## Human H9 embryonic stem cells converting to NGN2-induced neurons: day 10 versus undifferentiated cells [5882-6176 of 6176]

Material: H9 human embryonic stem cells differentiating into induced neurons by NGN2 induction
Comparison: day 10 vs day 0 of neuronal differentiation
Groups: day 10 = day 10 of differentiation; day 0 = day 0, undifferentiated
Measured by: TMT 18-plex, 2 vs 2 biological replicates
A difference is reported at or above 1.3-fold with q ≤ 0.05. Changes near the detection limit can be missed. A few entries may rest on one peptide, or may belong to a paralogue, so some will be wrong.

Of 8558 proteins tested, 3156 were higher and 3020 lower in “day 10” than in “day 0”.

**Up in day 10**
symbol	protein_id	description	fold	replicates_agreeing
UBXN6	Q9BZV1	UBX domain-containing protein 6	1.4-fold	2/2
PPP2CB	P62714	Serine/threonine-protein phosphatase 2A catalytic subunit beta isoform	1.4-fold	2/2
GGCT	O75223	Gamma-glutamylcyclotransferase	1.4-fold	2/2
HINT1	P49773	Adenosine 5'-monophosphoramidase HINT1	1.4-fold	2/2
DERL2	Q9GZP9	Derlin-2	1.4-fold	2/2
PRPSAP2	O60256	Phosphoribosyl pyrophosphate synthase-associated protein 2	1.4-fold	2/2
PDE12	Q6L8Q7	2',5'-phosphodiesterase 12	1.4-fold	2/2
JRKL	Q9Y4A0	Jerky protein homolog-like	1.4-fold	2/2
ASMTL	O95671	Probable bifunctional dTTP/UTP pyrophosphatase/methyltransferase protein	1.4-fold	2/2
LAP3	P28838	Cytosol aminopeptidase	1.4-fold	2/2
PCCB	P05166	Propionyl-CoA carboxylase beta chain, mitochondrial	1.4-fold	2/2
MAST2	Q6P0Q8	Microtubule-associated serine/threonine-protein kinase 2	1.4-fold	2/2
MPV17	P39210	Mitochondrial inner membrane protein Mpv17	1.4-fold	2/2
APPL1	Q9UKG1	DCC-interacting protein 13-alpha	1.4-fold	2/2
TRO	Q12816	Trophinin	1.4-fold	2/2
TSPYL4	Q9UJ04	Testis-specific Y-encoded-like protein 4	1.4-fold	2/2
ERLIN1	O75477	Erlin-1	1.4-fold	2/2
TMED5	Q9Y3A6	Transmembrane emp24 domain-containing protein 5	1.4-fold	2/2
BAP1	Q92560	Ubiquitin carboxyl-terminal hydrolase BAP1	1.4-fold	2/2
HDGF	P51858	Hepatoma-derived growth factor	1.4-fold	2/2
FIG4	Q92562	Polyphosphoinositide phosphatase	1.4-fold	2/2
ZNF791	Q3KP31	Zinc finger protein 791	1.4-fold	2/2
LIN37	Q96GY3	Protein lin-37 homolog	1.4-fold	2/2
COG1	Q8WTW3	Conserved oligomeric Golgi complex subunit 1	1.4-fold	2/2
NBAS	A2RRP1	NBAS subunit of NRZ tethering complex	1.4-fold	2/2
UBFD1	O14562	Ubiquitin domain-containing protein UBFD1	1.4-fold	2/2
FANCE	Q9HB96	Fanconi anemia group E protein	1.4-fold	2/2
PIGS	Q96S52	GPI-anchor transamidase component PIGS	1.4-fold	2/2
IDI1	Q13907	Isopentenyl-diphosphate Delta-isomerase 1	1.4-fold	2/2
THYN1	Q9P016	Thymocyte nuclear protein 1	1.4-fold	2/2
BIN3	Q9NQY0	Bridging integrator 3	1.4-fold	2/2
RAP2B	P61225	Ras-related protein Rap-2b	1.4-fold	2/2
PALLD	Q8WX93	Palladin	1.4-fold	2/2
FUNDC1	Q8IVP5	FUN14 domain-containing protein 1	1.4-fold	2/2
LUC7L2	Q9Y383	Putative RNA-binding protein Luc7-like 2	1.4-fold	2/2
ELOB	Q15370	Elongin-B	1.4-fold	2/2
MLYCD	O95822	Malonyl-CoA decarboxylase, mitochondrial	1.4-fold	2/2
PAK2	Q13177	Serine/threonine-protein kinase PAK 2	1.4-fold	2/2
POLK	Q9UBT6	DNA polymerase kappa	1.4-fold	2/2
PARS2	Q7L3T8	Probable proline--tRNA ligase, mitochondrial	1.4-fold	2/2
GBA2	Q9HCG7	Non-lysosomal glucosylceramidase	1.4-fold	2/2
VWA1	Q6PCB0	von Willebrand factor A domain-containing protein 1	1.4-fold	2/2
SEC16A	O15027	Protein transport protein Sec16A	1.4-fold	2/2
MOAP1	Q96BY2	Modulator of apoptosis 1	1.4-fold	2/2
PELI1	Q96FA3	E3 ubiquitin-protein ligase pellino homolog 1	1.4-fold	2/2
STIMATE	Q86TL2	Store-operated calcium entry regulator STIMATE	1.4-fold	2/2
GCA	P28676	Grancalcin	1.4-fold	2/2
PLPBP	O94903	Pyridoxal phosphate homeostasis protein	1.4-fold	2/2
RABIF	P47224	Guanine nucleotide exchange factor MSS4	1.4-fold	2/2
PPP1R11	O60927	E3 ubiquitin-protein ligase PPP1R11	1.4-fold	2/2
IP6K1	Q92551	Inositol hexakisphosphate kinase 1	1.4-fold	2/2
RAP1B	F5GZG1	Isoform of P61224, Ras-related protein Rap-1b	1.4-fold	2/2
USF1	P22415	Upstream stimulatory factor 1	1.4-fold	2/2
SCOC	Q9UIL1	Short coiled-coil protein	1.4-fold	2/2
USF2	Q15853	Upstream stimulatory factor 2	1.4-fold	2/2
H2BC26	Q8N257	Histone H2B type 3-B	1.4-fold	2/2
HECW1	Q76N89	E3 ubiquitin-protein ligase HECW1	1.4-fold	2/2
PAFAH1B3	Q15102	Platelet-activating factor acetylhydrolase IB subunit alpha1	1.4-fold	2/2
SLC8A1	P32418	Sodium/calcium exchanger 1	1.4-fold	2/2
ZER1	Q7Z7L7	Protein zer-1 homolog	1.4-fold	2/2
ZNF22	P17026	Zinc finger protein 22	1.4-fold	2/2
NF1	P21359	Neurofibromin	1.4-fold	2/2
DXO	O77932	Decapping and exoribonuclease protein	1.4-fold	2/2
ARHGEF6	Q15052	Rho guanine nucleotide exchange factor 6	1.4-fold	2/2
ASH2L	Q9UBL3	Set1/Ash2 histone methyltransferase complex subunit ASH2	1.4-fold	2/2
ERC1	X6RLX0	Isoform of Q8IUD2, ELKS/Rab6-interacting/CAST family member 1	1.4-fold	2/2
RAB2A	P61019	Ras-related protein Rab-2A	1.4-fold	2/2
IFT70A	Q86WT1	Intraflagellar transport protein 70A	1.4-fold	2/2
PAPSS1	O43252	Bifunctional 3'-phosphoadenosine 5'-phosphosulfate synthase 1	1.4-fold	2/2
FKBPL	Q9UIM3	FK506-binding protein-like	1.4-fold	2/2
INTS15	Q96N11	Integrator complex subunit 15	1.4-fold	2/2
RAD17	O75943	Cell cycle checkpoint protein RAD17	1.4-fold	2/2
GRB2	P62993	Growth factor receptor-bound protein 2	1.4-fold	2/2
CWF19L1	Q69YN2	CWF19-like protein 1	1.4-fold	2/2
TAF6L	Q9Y6J9	TAF6-like RNA polymerase II p300/CBP-associated factor-associated factor 65 kDa subunit 6L	1.4-fold	2/2
PIP4K2C	Q8TBX8	Phosphatidylinositol 5-phosphate 4-kinase type-2 gamma	1.4-fold	2/2
MYL6B	P14649	Myosin light chain 6B	1.4-fold	2/2
COX14	Q96I36	Cytochrome c oxidase assembly protein COX14	1.4-fold	2/2
METTL9	Q9H1A3	Protein-L-histidine N-pros-methyltransferase	1.4-fold	2/2
MRPS18C	Q9Y3D5	Small ribosomal subunit protein bS18m	1.4-fold	2/2
SURF4	O15260	Surfeit locus protein 4	1.4-fold	2/2
BCKDHA	P12694	2-oxoisovalerate dehydrogenase subunit alpha, mitochondrial	1.4-fold	2/2
PIGV	Q9NUD9	GPI alpha-1,6-mannosyltransferase 2	1.4-fold	2/2
AP2M1	Q96CW1	AP-2 complex subunit mu	1.4-fold	2/2
ATPAF1	Q5TC12	ATP synthase mitochondrial F1 complex assembly factor 1	1.3-fold	2/2
CFAP36	Q96G28	Cilia- and flagella-associated protein 36	1.3-fold	2/2
RNASET2	O00584	Ribonuclease T2	1.3-fold	2/2
LMAN1	P49257	Protein ERGIC-53	1.3-fold	2/2
MIF	P14174	Macrophage migration inhibitory factor	1.3-fold	2/2
MCRIP1	C9JLW8	Mapk-regulated corepressor-interacting protein 1	1.3-fold	2/2
ESYT2	A0FGR8	Extended synaptotagmin-2	1.3-fold	2/2
JPT1	Q9UK76	Jupiter microtubule associated homolog 1	1.3-fold	2/2
CDK19	Q9BWU1	Cyclin-dependent kinase 19	1.3-fold	2/2
SRPRB	Q9Y5M8	Signal recognition particle receptor subunit beta	1.3-fold	2/2
MPST	P25325	3-mercaptopyruvate sulfurtransferase	1.3-fold	2/2
COG4	Q9H9E3	Conserved oligomeric Golgi complex subunit 4	1.3-fold	2/2
SCYL3	Q8IZE3	Protein-associating with the carboxyl-terminal domain of ezrin	1.3-fold	2/2
SRC	P12931	Proto-oncogene tyrosine-protein kinase Src	1.3-fold	2/2
PLEKHA3	Q9HB20	Pleckstrin homology domain-containing family A member 3	1.3-fold	2/2
MFSD4B	Q5TF39	Sodium-dependent glucose transporter 1	1.3-fold	2/2
MAGED2	Q9UNF1	Melanoma-associated antigen D2	1.3-fold	2/2
ILVBL	A1L0T0	2-hydroxyacyl-CoA lyase 2	1.3-fold	2/2
ATP11A	P98196	Phospholipid-transporting ATPase IH	1.3-fold	2/2
SCYL2	Q6P3W7	SCY1-like protein 2	1.3-fold	2/2
PANK2	Q9BZ23	Pantothenate kinase 2, mitochondrial	1.3-fold	2/2
MAPRE2	Q15555	Microtubule-associated protein RP/EB family member 2	1.3-fold	2/2
RAP2C	Q9Y3L5	Ras-related protein Rap-2c	1.3-fold	2/2
NDN	Q99608	Necdin	1.3-fold	2/2
ACOX1	Q15067	Peroxisomal acyl-coenzyme A oxidase 1	1.3-fold	2/2
MACF1	Q9UPN3	Microtubule-actin cross-linking factor 1, isoforms 1/2/3/4/5	1.3-fold	2/2
SRP19	P09132	Signal recognition particle 19 kDa protein	1.3-fold	2/2
EEF1A2	Q05639	Elongation factor 1-alpha 2	1.3-fold	2/2
ARPC2	O15144	Actin-related protein 2/3 complex subunit 2	1.3-fold	2/2
PPP1R14B	Q96C90	Protein phosphatase 1 regulatory subunit 14B	1.3-fold	2/2
NUBP1	P53384	Cytosolic Fe-S cluster assembly factor NUBP1	1.3-fold	2/2
ALDH16A1	Q8IZ83	Aldehyde dehydrogenase family 16 member A1	1.3-fold	2/2
BLTP3A	Q6BDS2	Bridge-like lipid transfer protein family member 3A	1.3-fold	2/2
ALAD	P13716	Delta-aminolevulinic acid dehydratase	1.3-fold	2/2
ANXA5	P08758	Annexin A5	1.3-fold	2/2
WASHC4	Q2M389	WASH complex subunit 4	1.3-fold	2/2
GLRX5	Q86SX6	Glutaredoxin-related protein 5, mitochondrial	1.3-fold	2/2
ARPP19	P56211	cAMP-regulated phosphoprotein 19	1.3-fold	2/2
PITRM1	Q5JRX3	Presequence protease, mitochondrial	1.3-fold	2/2
RPS27A	P62979	Ubiquitin-ribosomal protein eS31 fusion protein	1.3-fold	2/2
CMTR1	Q8N1G2	Cap-specific mRNA (nucleoside-2'-O-)-methyltransferase 1	1.3-fold	2/2
VPS45	Q9NRW7	Vacuolar protein sorting-associated protein 45	1.3-fold	2/2
OSBPL2	Q9H1P3	Oxysterol-binding protein-related protein 2	1.3-fold	2/2
WASL	O00401	Actin nucleation-promoting factor WASL	1.3-fold	2/2
TTBK2	Q6IQ55	Tau-tubulin kinase 2	1.3-fold	2/2
PLEKHM1	Q9Y4G2	Pleckstrin homology domain-containing family M member 1	1.3-fold	2/2
RAB10	P61026	Ras-related protein Rab-10	1.3-fold	2/2
MED29	Q9NX70	Mediator of RNA polymerase II transcription subunit 29	1.3-fold	2/2
DLD	P09622	Dihydrolipoyl dehydrogenase, mitochondrial	1.3-fold	2/2
KLHL24	Q6TFL4	Kelch-like protein 24	1.3-fold	2/2
PREB	Q9HCU5	Guanine nucleotide-exchange factor SEC12	1.3-fold	2/2
CCDC8	Q9H0W5	Coiled-coil domain-containing protein 8	1.3-fold	2/2
MRPS5	P82675	Small ribosomal subunit protein uS5m	1.3-fold	2/2
UBE2B	P63146	Ubiquitin-conjugating enzyme E2 B	1.3-fold	2/2
COX7C	P15954	Cytochrome c oxidase subunit 7C, mitochondrial	1.3-fold	2/2
COPZ1	P61923	Coatomer subunit zeta-1	1.3-fold	2/2
NIT1	Q86X76	Deaminated glutathione amidase	1.3-fold	2/2
KLHL9	Q9P2J3	Kelch-like protein 9	1.3-fold	2/2
OGDH	Q02218	2-oxoglutarate dehydrogenase complex component E1	1.3-fold	2/2
ARHGAP5	Q13017	Rho GTPase-activating protein 5	1.3-fold	2/2
TPI1	P60174	Triosephosphate isomerase	1.3-fold	2/2
UBE2V2	Q15819	Ubiquitin-conjugating enzyme E2 variant 2	1.3-fold	2/2
KHDRBS3	O75525	KH domain-containing, RNA-binding, signal transduction-associated protein 3	1.3-fold	2/2
NCR3LG1	Q68D85	Natural cytotoxicity triggering receptor 3 ligand 1	1.3-fold	2/2
DHRS4	Q9BTZ2	Dehydrogenase/reductase SDR family member 4	1.3-fold	2/2
ECH1	Q13011	Delta(3,5)-Delta(2,4)-dienoyl-CoA isomerase, mitochondrial	1.3-fold	2/2
PDHA1	P08559	Pyruvate dehydrogenase E1 component subunit alpha, somatic form, mitochondrial	1.3-fold	2/2
STK11IP	Q8N1F8	Serine/threonine-protein kinase 11-interacting protein	1.3-fold	2/2
TYK2	P29597	Non-receptor tyrosine-protein kinase TYK2	1.3-fold	2/2
ERAP1	Q9NZ08	Endoplasmic reticulum aminopeptidase 1	1.3-fold	2/2
PARK7	Q99497	Parkinson disease protein 7	1.3-fold	2/2
C3orf38	Q5JPI3	Uncharacterized protein C3orf38	1.3-fold	2/2
FGFR1OP2	Q9NVK5	FGFR1 oncogene partner 2	1.3-fold	2/2
FNTA	P49354	Protein farnesyltransferase/geranylgeranyltransferase type-1 subunit alpha	1.3-fold	2/2
ALDH9A1	P49189	4-trimethylaminobutyraldehyde dehydrogenase	1.3-fold	2/2
PGS1	Q32NB8	CDP-diacylglycerol--glycerol-3-phosphate 3-phosphatidyltransferase, mitochondrial	1.3-fold	2/2
LRFN4	Q6PJG9	Leucine-rich repeat and fibronectin type-III domain-containing protein 4	1.3-fold	2/2
DYM	Q7RTS9	Dymeclin	1.3-fold	2/2
PHKB	Q93100	Phosphorylase b kinase regulatory subunit beta	1.3-fold	2/2
TUBGCP2	Q9BSJ2	Gamma-tubulin complex component 2	1.3-fold	2/2
WASHC5	Q12768	WASH complex subunit 5	1.3-fold	2/2
CCS	O14618	Copper chaperone for superoxide dismutase	1.3-fold	2/2
VKORC1L1	Q8N0U8	Vitamin K epoxide reductase complex subunit 1-like protein 1	1.3-fold	2/2
RPA1	P27694	Replication protein A 70 kDa DNA-binding subunit	1.3-fold	2/2
PDK1	Q15118	[Pyruvate dehydrogenase (acetyl-transferring)] kinase isozyme 1, mitochondrial	1.3-fold	2/2
NAA38	Q9BRA0	N-alpha-acetyltransferase 38, NatC auxiliary subunit	1.3-fold	2/2
EPC2	Q52LR7	Enhancer of polycomb homolog 2	1.3-fold	2/2
YWHAQ	P27348	14-3-3 protein theta	1.3-fold	2/2
ELF1	P32519	ETS-related transcription factor Elf-1	1.3-fold	2/2
WASHC2A	Q641Q2	WASH complex subunit 2A	1.3-fold	2/2
PURB	Q96QR8	Transcriptional regulator protein Pur-beta	1.3-fold	2/2
SATB1	Q01826	DNA-binding protein SATB1	1.3-fold	2/2
PDK2	Q15119	[Pyruvate dehydrogenase (acetyl-transferring)] kinase isozyme 2, mitochondrial	1.3-fold	2/2
DENND6A	Q8IWF6	Protein DENND6A	1.3-fold	2/2
MAP2K2	P36507	Dual specificity mitogen-activated protein kinase kinase 2	1.3-fold	2/2
MOCS3	O95396	Adenylyltransferase and sulfurtransferase MOCS3	1.3-fold	2/2
DNAJC24	Q6P3W2	DnaJ homolog subfamily C member 24	1.3-fold	2/2
ALG12	Q9BV10	Dol-P-Man:Man(7)GlcNAc(2)-PP-Dol alpha-1,6-mannosyltransferase	1.3-fold	2/2
CLPTM1L	Q96KA5	Lipid scramblase CLPTM1L	1.3-fold	2/2
MSL1	Q68DK7	Male-specific lethal 1 homolog	1.3-fold	2/2
ZFP64	Q9NTW7	Zinc finger protein 64	1.3-fold	2/2
PPP2R2D	Q66LE6	Serine/threonine-protein phosphatase 2A 55 kDa regulatory subunit B delta isoform	1.3-fold	2/2
PRDX2	P32119	Peroxiredoxin-2	1.3-fold	2/2
DDHD1	Q8NEL9	Phospholipase DDHD1	1.3-fold	2/2
SUN1	O94901	SUN domain-containing protein 1	1.3-fold	2/2
ANKIB1	Q9P2G1	Ankyrin repeat and IBR domain-containing protein 1	1.3-fold	2/2
IPP	Q9Y573	Actin-binding protein IPP	1.3-fold	2/2
LPIN2	Q92539	Phosphatidate phosphatase LPIN2	1.3-fold	2/2
TRAPPC4	Q9Y296	Trafficking protein particle complex subunit 4	1.3-fold	2/2
HDAC4	P56524	Histone deacetylase 4	1.3-fold	2/2
SCRN2	Q96FV2	Secernin-2	1.3-fold	2/2
TUBG1	P23258	Tubulin gamma-1 chain	1.3-fold	2/2
THAP9	Q9H5L6	DNA transposase THAP9	1.3-fold	2/2
NOVA2	Q9UNW9	RNA-binding protein Nova-2	1.3-fold	2/2
PIAS4	Q8N2W9	E3 SUMO-protein ligase PIAS4	1.3-fold	2/2
UBA5	Q9GZZ9	Ubiquitin-like modifier-activating enzyme 5	1.3-fold	2/2
MAP4	P27816	Microtubule-associated protein 4	1.3-fold	2/2
CHGA	P10645	Chromogranin-A	1.3-fold	2/2
FHIP2B	Q86V87	FHF complex subunit HOOK-interacting protein 2B	1.3-fold	2/2
RDX	P35241	Radixin	1.3-fold	2/2
CUL3	Q13618	Cullin-3	1.3-fold	2/2
ZFX	P17010	Zinc finger X-chromosomal protein	1.3-fold	2/2
POGK	Q9P215	Pogo transposable element with KRAB domain	1.3-fold	2/2
LIMK1	P53667	LIM domain kinase 1	1.3-fold	2/2
ZSWIM6	Q9HCJ5	Zinc finger SWIM domain-containing protein 6	1.3-fold	2/2
OSBPL5	Q9H0X9	Oxysterol-binding protein-related protein 5	1.3-fold	2/2
VWA5A	O00534	von Willebrand factor A domain-containing protein 5A	1.3-fold	2/2
CDC42EP2	O14613	Cdc42 effector protein 2	1.3-fold	2/2
ZDBF2	Q9HCK1	DBF4-type zinc finger-containing protein 2	1.3-fold	2/2
ALPP	P05187	Alkaline phosphatase, placental type	1.3-fold	2/2
AKT1S1	Q96B36	Proline-rich AKT1 substrate 1	1.3-fold	2/2
NCK2	O43639	Cytoplasmic protein NCK2	1.3-fold	2/2

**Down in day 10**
symbol	protein_id	description	fold	replicates_agreeing
TOMM6	Q96B49	Mitochondrial import receptor subunit TOM6 homolog	1.3-fold	2/2
ALKBH3	Q96Q83	Alpha-ketoglutarate-dependent dioxygenase alkB homolog 3	1.3-fold	2/2
MOGS	Q13724	Mannosyl-oligosaccharide glucosidase	1.3-fold	2/2
RHEB	Q15382	GTP-binding protein Rheb	1.3-fold	2/2
ARMCX5	Q6P1M9	Armadillo repeat-containing X-linked protein 5	1.3-fold	2/2
ISCA2	Q86U28	Iron-sulfur cluster assembly 2 homolog, mitochondrial	1.3-fold	2/2
RXYLT1	Q9Y2B1	Ribitol-5-phosphate xylosyltransferase 1	1.3-fold	2/2
BDH1	Q02338	D-beta-hydroxybutyrate dehydrogenase, mitochondrial	1.3-fold	2/2
ATRX	P46100	Transcriptional regulator ATRX	1.3-fold	2/2
UBAC1	Q9BSL1	Ubiquitin-associated domain-containing protein 1	1.3-fold	2/2
TRIM27	P14373	Zinc finger protein RFP	1.3-fold	2/2
STK17B	O94768	Serine/threonine-protein kinase 17B	1.3-fold	2/2
INPP5J	Q15735	Phosphatidylinositol 4,5-bisphosphate 5-phosphatase A	1.3-fold	2/2
FARSB	Q9NSD9	Phenylalanine--tRNA ligase beta subunit	1.3-fold	2/2
LIG1	P18858	DNA ligase 1	1.3-fold	2/2
MRPL34	Q9BQ48	Large ribosomal subunit protein bL34m	1.3-fold	2/2
YTHDF3	Q7Z739	YTH domain-containing family protein 3	1.3-fold	2/2
SSB	P05455	Lupus La protein	1.3-fold	2/2
PIR	O00625	Pirin	1.3-fold	2/2
SELENOH	Q8IZQ5	Selenoprotein H	1.3-fold	2/2
HINFP	Q9BQA5	Histone H4 transcription factor	1.3-fold	2/2
TMF1	P82094	TATA element modulatory factor	1.3-fold	2/2
COX18	Q8N8Q8	Cytochrome c oxidase assembly protein COX18, mitochondrial	1.3-fold	2/2
SEPHS2	Q99611	Selenide, water dikinase 2	1.3-fold	2/2
VANGL1	Q8TAA9	Vang-like protein 1	1.3-fold	2/2
FKBP14	Q9NWM8	Peptidyl-prolyl cis-trans isomerase FKBP14	1.3-fold	2/2
INTS2	Q9H0H0	Integrator complex subunit 2	1.3-fold	2/2
VARS2	Q5ST30	Valine--tRNA ligase, mitochondrial	1.3-fold	2/2
ASB6	Q9NWX5	Ankyrin repeat and SOCS box protein 6	1.3-fold	2/2
CLIC4	Q9Y696	Chloride intracellular channel protein 4	1.3-fold	2/2
MRPS17	Q9Y2R5	Small ribosomal subunit protein uS17m	1.3-fold	2/2
TARBP2	Q15633	RISC-loading complex subunit TARBP2	1.3-fold	2/2
ZBTB40	Q9NUA8	Zinc finger and BTB domain-containing protein 40	1.3-fold	2/2
HNRNPM	P52272	Heterogeneous nuclear ribonucleoprotein M	1.3-fold	2/2
GRID2	O43424	Glutamate receptor ionotropic, delta-2	1.3-fold	2/2
SUDS3	Q9H7L9	Sin3 histone deacetylase corepressor complex component SDS3	1.3-fold	2/2
XPO7	Q9UIA9	Exportin-7	1.3-fold	2/2
DCUN1D5	Q9BTE7	DCN1-like protein 5	1.3-fold	2/2
WDR45	Q9Y484	WD repeat domain phosphoinositide-interacting protein 4	1.3-fold	2/2
MTA1	Q13330	Metastasis-associated protein MTA1	1.3-fold	2/2
CLIC1	O00299	Chloride intracellular channel protein 1	1.3-fold	2/2
CHD4	Q14839	Chromodomain-helicase-DNA-binding protein 4	1.3-fold	2/2
COPG1	Q9Y678	Coatomer subunit gamma-1	1.3-fold	2/2
CNOT3	O75175	CCR4-NOT transcription complex subunit 3	1.3-fold	2/2
CACHD1	Q5VU97	VWFA and cache domain-containing protein 1	1.3-fold	2/2
KHDC4	Q7Z7F0	KH homology domain-containing protein 4	1.3-fold	2/2
NR3C1	P04150	Glucocorticoid receptor	1.3-fold	2/2
GTF2I	P78347	General transcription factor II-I	1.3-fold	2/2
ATN1	P54259	Atrophin-1	1.3-fold	2/2
PMEL	P40967	Melanocyte protein PMEL	1.3-fold	2/2
NUP58	Q9BVL2	Nucleoporin p58/p45	1.3-fold	2/2
OGT	O15294	UDP-N-acetylglucosamine--peptide N-acetylglucosaminyltransferase 110 kDa subunit	1.3-fold	2/2
GTF3C1	Q12789	General transcription factor 3C polypeptide 1	1.3-fold	2/2
RGPD3	A6NKT7	RanBP2-like and GRIP domain-containing protein 3	1.3-fold	2/2
GABRA3	P34903	Gamma-aminobutyric acid receptor subunit alpha-3	1.3-fold	2/2
HNRNPA1	P09651	Heterogeneous nuclear ribonucleoprotein A1	1.3-fold	2/2
TAX1BP3	O14907	Tax1-binding protein 3	1.3-fold	2/2
PRPF8	Q6P2Q9	Pre-mRNA-processing-splicing factor 8	1.3-fold	2/2
ATP11C	Q8NB49	Phospholipid-transporting ATPase IG	1.3-fold	2/2
STIM2	Q9P246	Stromal interaction molecule 2	1.3-fold	2/2
AHCYL2	Q96HN2	Adenosylhomocysteinase 3	1.3-fold	2/2
COASY	Q13057	Bifunctional coenzyme A synthase	1.3-fold	2/2
CCNYL1	Q8N7R7	Cyclin-Y-like protein 1	1.3-fold	2/2
LMBR1	Q8WVP7	Limb region 1 protein homolog	1.3-fold	2/2
SPATS2	Q86XZ4	Spermatogenesis-associated serine-rich protein 2	1.3-fold	2/2
ZNF219	Q9P2Y4	Zinc finger protein 219	1.3-fold	2/2
PDHX	O00330	Pyruvate dehydrogenase protein X component, mitochondrial	1.3-fold	2/2
DKK3	Q9UBP4	Dickkopf-related protein 3	1.3-fold	2/2
MTF2	Q9Y483	Metal-response element-binding transcription factor 2	1.3-fold	2/2
GFRA3	O60609	GDNF family receptor alpha-3	1.3-fold	2/2
PPP1R10	Q96QC0	Serine/threonine-protein phosphatase 1 regulatory subunit 10	1.3-fold	2/2
PBRM1	Q86U86	Protein polybromo-1	1.3-fold	2/2
FBXO11	Q86XK2	F-box only protein 11	1.3-fold	2/2
SPCS1	A0A5F9YFS9	Isoform of Q9Y6A9, Microsomal signal peptidase 12 kDa subunit	1.3-fold	2/2
PRPF31	Q8WWY3	U4/U6 small nuclear ribonucleoprotein Prp31	1.3-fold	2/2
FAM114A1	Q8IWE2	Protein NOXP20	1.3-fold	2/2
CCT7	Q99832	T-complex protein 1 subunit eta	1.3-fold	2/2
MLH3	Q9UHC1	DNA mismatch repair protein Mlh3	1.3-fold	2/2
SRGAP1	Q7Z6B7	SLIT-ROBO Rho GTPase-activating protein 1	1.3-fold	2/2